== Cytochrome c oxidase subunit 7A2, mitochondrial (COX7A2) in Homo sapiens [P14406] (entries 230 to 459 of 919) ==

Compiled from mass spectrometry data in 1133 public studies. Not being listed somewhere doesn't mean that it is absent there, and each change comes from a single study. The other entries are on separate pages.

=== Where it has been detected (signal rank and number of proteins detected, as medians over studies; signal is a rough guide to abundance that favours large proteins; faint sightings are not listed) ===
- DKFZ-BT66 cells [no. 1100 of 5700 (1 study)]
- AML blasts [no. 1100 of 5800 (2 studies, 950 to 1200)]
- SW1990 cells [no. 1200 of 7000 (1 study)]
- skin mast cells [no. 780 of 2900 (1 study)]
- HSB-2 cells [no. 830 of 3300 (1 study)]
- SH-SY5Y cells [no. 1300 of 7500 (11 studies, middle half 660 to 2400)]
- glomerulus [no. 790 of 2900 (2 studies, 300 to 1300)]
- retina [no. 940 of 4100 (2 studies, 260 to 1600)]
- T-REx-293 cells [no. 1200 of 7100 (2 studies, 980 to 1500)]
- HGEK-16 gingival keratinocytes (Homo sapiens with Aggregatibacter aphrophilus with Aggregatibacter actinomycetemcomitans) [no. 850 of 3300 (1 study)]
- PC-3 cells [no. 1200 of 6900 (7 studies, 1000 to 2200)]
- OPM-2 cells [no. 1300 of 8100 (1 study)]
- regulatory T cells [no. 830 of 3100 (1 study)]
- gingival fibroblasts (Homo sapiens with Human alphaherpesvirus 1) [no. 1100 of 5200 (1 study)]
- CD4+CCR6+ T cells [no. 1100 of 5000 (1 study)]
- gastric cancer cell lines [no. 1300 of 7500 (1 study)]
- bone marrow mesenchymal progenitor cells [no. 890 of 3500 (1 study)]
- paraganglioma [no. 890 of 3500 (1 study)]
- SiHa cells (Homo sapiens with Human papillomavirus type 16) [no. 950 of 3900 (1 study)]
- blood outgrowth endothelial cells [no. 1400 of 8300 (1 study)]
- cerebral organoids [no. 1100 of 5400 (7 studies, 150 to 2400)]
- MCF-7 cells [no. 1000 of 4600 (27 studies, middle half 680 to 1800)]
- hematopoietic stem cells [no. 910 of 3500 (1 study)]
- UMRC-2 cells [no. 760 of 2400 (1 study)]
- skin tumor [no. 910 of 3500 (2 studies, 220 to 1600)]
- blood [no. 910 of 3400 (1 study)]
- HUVEC-CS cells [no. 1200 of 5900 (1 study)]
- CD34+ bone marrow cells [no. 1000 of 4100 (1 study)]
- EBC-1 cells [no. 1100 of 5000 (2 studies, 900 to 1300)]
- LP-1 cells [no. 1400 of 8100 (1 study)]
- esophagus [no. 920 of 3400 (5 studies, 580 to 2100)]
- A2780 cells [no. 1200 of 6100 (4 studies, 660 to 1400)]
- red blood cells [no. 370 of 550 (1 study)]
- SUM159PT cells [no. 1200 of 5500 (3 studies, 470 to 3100)]
- skull [no. 1100 of 5100 (1 study)]
- CD3+ T cells [no. 900 of 3100 (1 study)]
- DAOY cells [no. 1300 of 5900 (2 studies, 610 to 1900)]
- K562 cells [no. 1300 of 6000 (18 studies, middle half 740 to 2100)]
- SK-BR-3 cells [no. 1100 of 4500 (2 studies, 550 to 1600)]
- skin [no. 960 of 3400 (7 studies, 160 to 1900)]
- white matter [no. 730 of 2000 (6 studies, 240 to 2200)]
- aortic valve [no. 1000 of 3800 (1 study)]
- gastric tumor tissue [no. 640 of 1500 (1 study)]
- NCI-H2030 cells [no. 1200 of 5600 (2 studies, 1200 to 1300)]
- astrocytes [no. 1100 of 4000 (3 studies, 460 to 2100)]
- B-ALL cells [no. 710 of 1800 (1 study)]
- MelJuSo cells [no. 1200 of 5000 (2 studies, 810 to 1600)]
- skeletal muscle [no. 800 of 2300 (12 studies, middle half 540 to 940)]
- SK-N-BE(2) cells [no. 1400 of 6600 (2 studies, 860 to 1900)]
- glomeruli [no. 1100 of 4000 (2 studies, 930 to 1200)]
- PSN1 cells [no. 1600 of 8900 (1 study)]
- skeletal muscle fibers [no. 800 of 2300 (6 studies, 220 to 900)]
- saliva [no. 580 of 1200 (1 study)]
- 786-O cells [no. 680 of 1600 (3 studies, 71 to 1500)]
- DU145 cells [no. 1300 of 6200 (2 studies, 1100 to 1500)]
- CD8+ T cells [no. 890 of 2800 (2 studies, 660 to 1100)]
- HEK293T cells [no. 1300 of 5800 (29 studies, middle half 890 to 2200)]
- imBMEP-A cells [no. 1000 of 3500 (1 study)]
- iPSC-derived midbrain progenitor cells [no. 1400 of 6700 (1 study)]
- HFF-1 cells (Homo sapiens with Human betaherpesvirus 5) [no. 1200 of 5100 (1 study)]
- intermediate monocytes [no. 1100 of 4100 (1 study)]
- gastric tumor tissue immune cells [no. 690 of 1600 (1 study)]
- hTERT RPE-1 cells [no. 1500 of 7100 (3 studies, 780 to 3400)]
- HPAC cells [no. 1100 of 4100 (2 studies, 990 to 1200)]
- prefrontal cortex [no. 1200 of 5000 (2 studies, 290 to 2200)]
- proximal tubular epithelial cells [no. 1400 of 6400 (1 study)]
- iPSC-derived astrocytes [no. 1400 of 6800 (4 studies, 340 to 2200)]
- appendix [no. 780 of 2000 (1 study)]
- brown adipocytes [no. 970 of 3100 (1 study)]
- HCT116 cells [no. 1300 of 5700 (30 studies, middle half 920 to 2500)]
- U2OS cells [no. 1400 of 6700 (12 studies, middle half 1100 to 2100)]
- N/TERT-1 keratinocytes [no. 1500 of 6900 (1 study)]
- prostate tumor orthograft (Homo sapiens with Mus musculus) [no. 960 of 3000 (1 study)]
- C3A cells [no. 1000 of 3400 (1 study)]
- THP-1 cells (Homo sapiens with Semliki Forest virus) [no. 1200 of 4900 (1 study)]
- blood neutrophils [no. 1100 of 4000 (7 studies, 520 to 3200)]
- RPE1 cells [no. 1200 of 4600 (3 studies, 1200 to 2000)]
- MCF10A cells [no. 1200 of 4500 (10 studies, middle half 690 to 1300)]
- carotid atherosclerotic plaque [no. 980 of 3000 (2 studies, 940 to 1000)]
- gingival crevicular fluid (Homo sapiens with microbial community) [no. 890 of 2500 (1 study)]
- olfactory neuroepithelial cells [no. 980 of 2900 (1 study)]
- Jurkat cells [no. 1500 of 6700 (10 studies, middle half 1200 to 2300)]
- LPS141 cells [no. 1500 of 6600 (1 study)]
- QBI-293 cells [no. 1500 of 7000 (1 study)]
- glioblastoma tumor [no. 1000 of 3100 (1 study)]
- trophectoderm stem cells [no. 1000 of 3000 (1 study)]
- ocular surface [no. 730 of 1600 (1 study)]
- brainstem organoids [no. 1000 of 3000 (1 study)]
- SW620 cells [no. 1500 of 6500 (3 studies, 780 to 3400)]
- pancreas [no. 1200 of 4400 (4 studies, 400 to 1400)]
- breast lobules [no. 550 of 900 (1 study)]
- kidney organoids [no. 1100 of 3800 (2 studies, 1000 to 1200)]
- podocytes [no. 910 of 2400 (1 study)]
- skin fibroblasts [no. 1200 of 4500 (6 studies, 810 to 1600)]
- BeWo b30 cells [no. 1200 of 4000 (1 study)]
- umbilical cord blood [no. 870 of 2200 (1 study)]
- pancreatic tumor [no. 1600 of 7600 (3 studies, 760 to 1900)]
- lung [no. 1000 of 3100 (9 studies, middle half 810 to 1400)]
- hepatic stellate cells [no. 1500 of 6400 (1 study)]
- P12-ICHIKAWA cells [no. 1100 of 3300 (1 study)]
- Huh-7 Lunet cells [no. 970 of 2700 (1 study)]
- HFE145 cells [no. 920 of 2400 (1 study)]
- epiretinal membrane [no. 640 of 1200 (1 study)]
- blood platelets [no. 960 of 2600 (4 studies, 520 to 2000)]
- pelvis [no. 1400 of 5400 (1 study)]
- AC16 cells [no. 1500 of 6500 (2 studies, 740 to 2300)]
- colorectal cancer organoids [no. 1500 of 6300 (2 studies, 890 to 2100)]
- HAP1 cells [no. 1600 of 7100 (7 studies, 390 to 2600)]
- THP-1 macrophages [no. 1300 of 4900 (7 studies, 400 to 2100)]
- HFFF-TERT fibroblasts (Homo sapiens with human cytomegalovirus) [no. 1400 of 5800 (1 study)]
- renal proximal tubular epithelial cells [no. 1500 of 6400 (1 study)]
- pancreatic tumor stroma [no. 840 of 1900 (1 study)]
- LS180 cells [no. 2000 of 11000 (1 study)]
- breast tumor [no. 1200 of 4100 (5 studies, 150 to 1800)]
- OSU-CLL cells [no. 560 of 840 (1 study)]
- induced pluripotent stem cells [no. 1600 of 6700 (19 studies, middle half 970 to 2100)]
- Expi293F cells [no. 1100 of 3400 (1 study)]
- SK-MEL-239 cells [no. 1300 of 4700 (1 study)]
- Calu-3 cells [no. 1700 of 7400 (2 studies, 500 to 2800)]
- placental villi (Homo sapiens with Zika virus) [no. 1100 of 3200 (1 study)]
- enteroids [no. 1600 of 6300 (1 study)]
- craniopharyngioma [no. 1200 of 3600 (1 study)]
- bone marrow plasma cells [no. 1400 of 4900 (2 studies, 97 to 2700)]
- femoral artery [no. 1200 of 3600 (1 study)]
- renal proximal tubular epithelial cells (Homo sapiens with BK polyomavirus) [no. 1600 of 6400 (1 study)]
- monocyte-derived macrophages [no. 1400 of 5000 (8 studies, middle half 720 to 1800)]
- thymus [no. 1100 of 3100 (1 study)]
- KARPAS-45 cells [no. 1200 of 3400 (1 study)]
- SD-1 cells [no. 1500 of 5700 (1 study)]
- A375 cells [no. 1500 of 5900 (12 studies, middle half 510 to 2100)]
- pancreatic duct-like organoids [no. 1500 of 5200 (2 studies, 1100 to 1800)]
- vertebra [no. 1500 of 5700 (1 study)]
- olfactory mucosa [no. 1200 of 3300 (1 study)]
- alveolar type 2 epithelial cells [no. 1000 of 2600 (1 study)]
- DKFZ-BT40 cells [no. 1500 of 5600 (1 study)]
- HUVEC [no. 1700 of 6500 (5 studies, 840 to 3600)]
- Caco-2 cells [no. 1400 of 4900 (4 studies, 1100 to 2900)]
- nasal mucosa [no. 1000 of 2400 (2 studies, 560 to 1500)]
- H4 cells [no. 1500 of 5100 (1 study)]
- MM.1S cells [no. 1600 of 5900 (7 studies, 370 to 4600)]
- OCI-AML3 cells [no. 1400 of 4300 (3 studies, 1300 to 2300)]
- placental villi [no. 1200 of 3200 (1 study)]
- KURAMOCHI cells [no. 1500 of 5100 (1 study)]
- TT cells [no. 1900 of 8100 (1 study)]
- keratinocytes [no. 1300 of 4000 (3 studies, 660 to 1400)]
- THP-1 cells [no. 1500 of 5000 (12 studies, middle half 550 to 2100)]
- BT-474 cells [no. 1900 of 7700 (2 studies, 520 to 3200)]
- bone marrow mesenchymal stromal cells [no. 1500 of 4800 (2 studies, 1300 to 1700)]
- proximal colon [no. 840 of 1600 (1 study)]
- platelets [no. 1300 of 3500 (3 studies, 720 to 2100)]
- mitral valve [no. 920 of 1900 (2 studies, 410 to 1400)]
- kidney tubules [no. 1500 of 5000 (1 study)]
- SeAx cells [no. 1300 of 3500 (1 study)]
- NB4 cells [no. 1500 of 4900 (2 studies, 740 to 2300)]
- coronary artery smooth muscle cells [no. 1300 of 3600 (2 studies, 1200 to 1400)]
- hippocampus [no. 1400 of 4100 (2 studies, 1200 to 1600)]
- BLM cells [no. 1900 of 7700 (1 study)]
- 22Rv1 cells [no. 1600 of 5600 (6 studies, 400 to 2500)]
- induced regulatory T cells [no. 1300 of 3500 (1 study)]
- T24 cells [no. 1900 of 7700 (2 studies, 510 to 3300)]
- OV81.2 cells [no. 1800 of 7200 (1 study)]
- RKO cells [no. 1700 of 6500 (6 studies, 1100 to 4300)]
- aortic endothelial cells [no. 1700 of 6100 (2 studies, 910 to 2500)]
- dermal lymphatic endothelial cells [no. 1500 of 4600 (1 study)]
- PEER cells [no. 1300 of 3400 (1 study)]
- MDA-MB-231 cells [no. 1500 of 4900 (21 studies, middle half 1100 to 2000)]
- ALL-SIL cells [no. 1300 of 3300 (1 study)]
- telencephalic organoids [no. 1700 of 5900 (1 study)]
- neutrophils [no. 1200 of 3200 (3 studies, 1100 to 1400)]
- PNT1A cells [no. 1600 of 5300 (1 study)]
- EOL-1 cells [no. 1700 of 5900 (1 study)]
- exocrine pancreas parenchyma [no. 1100 of 2500 (1 study)]
- LGG275 astrocytoma cells [no. 1600 of 5300 (1 study)]
- giant cell tumor of bone cells [no. 1900 of 7000 (1 study)]
- Ramos cells [no. 1600 of 5500 (4 studies, 1100 to 4300)]
- SaOS-2 cells [no. 1600 of 5400 (2 studies, 130 to 3100)]
- terminal ileum [no. 860 of 1500 (1 study)]
- astrocytes (Homo sapiens with Severe acute respiratory syndrome coronavirus 2) [no. 1700 of 5600 (1 study)]
- OVSAHO cells [no. 1600 of 5000 (1 study)]
- pancreatic ductal adenocarcinoma cells [no. 840 of 1400 (1 study)]
- JHOC-5 cells [no. 1800 of 6900 (2 studies, 1400 to 2300)]
- Capan-2 cells [no. 1100 of 2400 (3 studies, 920 to 1900)]
- LOUCY cells [no. 1300 of 3600 (1 study)]
- bone marrow mesenchymal stem cells [no. 1900 of 7100 (1 study)]
- COR-L24 cells [no. 2100 of 8500 (1 study)]
- skin-derived mast cells [no. 1400 of 4100 (1 study)]
- dentate gyrus [no. 1600 of 4900 (1 study)]
- U251 cells [no. 1700 of 5400 (3 studies, 790 to 1900)]
- MOLT-16 cells [no. 1300 of 3400 (1 study)]
- LS174T cells [no. 1600 of 4700 (2 studies, 1100 to 2000)]
- Kasumi-1 cells [no. 1700 of 5200 (2 studies, 460 to 2900)]
- dorsolateral prefrontal cortex [no. 1200 of 2800 (1 study)]
- embryonic stem cells [no. 1700 of 5100 (5 studies, 770 to 4300)]
- right atrium [no. 1700 of 5200 (2 studies, 1000 to 2300)]
- HT-1080 cells [no. 2100 of 8200 (3 studies, 1200 to 2500)]
- osteoblasts [no. 2000 of 7100 (1 study)]
- synovial fibroblasts [no. 1500 of 4100 (2 studies, 1200 to 1800)]
- endometrial stromal cells [no. 840 of 1300 (1 study)]
- MIA PaCa-2 cells [no. 1800 of 5600 (10 studies, middle half 1000 to 2900)]
- IGROV1 cells [no. 1700 of 5200 (1 study)]
- luminal progenitor cells [no. 1800 of 5800 (1 study)]
- T cells [no. 1400 of 3300 (4 studies, 150 to 2100)]
- SK-N-SH cells (Homo sapiens with Japanese encephalitis virus) [no. 1300 of 3200 (1 study)]
- Hep3B2.1-7 cells [no. 1900 of 6600 (1 study)]
- myotubes [no. 1400 of 3700 (2 studies, 1000 to 1900)]
- HFF-1 cells [no. 1700 of 5400 (3 studies, 1200 to 2000)]
- dermis [no. 1000 of 1800 (2 studies, 500 to 1500)]
- trophectoderm-like cells [no. 2200 of 8600 (1 study)]
- SUIT-2 cells [no. 1100 of 2300 (2 studies, 980 to 1300)]
- honeycomb cyst airway [no. 1400 of 3500 (1 study)]
- colon submucosa/wall [no. 1300 of 3000 (1 study)]
- PL45 cells [no. 1200 of 2500 (1 study)]
- intestinal epithelial cell monolayers [no. 1800 of 5500 (1 study)]
- SNU-387 cells [no. 1900 of 6300 (2 studies, 520 to 3300)]
- small airway [no. 1200 of 2600 (1 study)]
- HPAF-II cells [no. 1300 of 2700 (3 studies, 530 to 1900)]
- ME-1 cells [no. 1800 of 5800 (1 study)]
- neuroblastoma cells [no. 1500 of 3800 (1 study)]
- C1R cells [no. 1200 of 2200 (1 study)]
- U1 cells (Homo sapiens with Human immunodeficiency virus 1) [no. 2000 of 6400 (1 study)]
- HPB-ALL cells [no. 1400 of 3200 (1 study)]
- lung alveoli [no. 1000 of 1700 (1 study)]
- SK-MEL-28 cells [no. 2600 of 11000 (1 study)]
- distal colon [no. 970 of 1600 (1 study)]
- SK-N-BE(2) cells (Homo sapiens with Human alphaherpesvirus 3) [no. 1800 of 5600 (1 study)]
- lung tumor [no. 1700 of 4700 (5 studies, 630 to 3300)]
- dental pulp stem cells [no. 1600 of 4400 (1 study)]
- intervertebral disc (Homo sapiens with Mycobacterium tuberculosis) [no. 930 of 1400 (1 study)]
- GAMG cells [no. 2100 of 7000 (2 studies, 1700 to 2400)]
- BT-20 cells [no. 1900 of 6000 (2 studies, 400 to 3500)]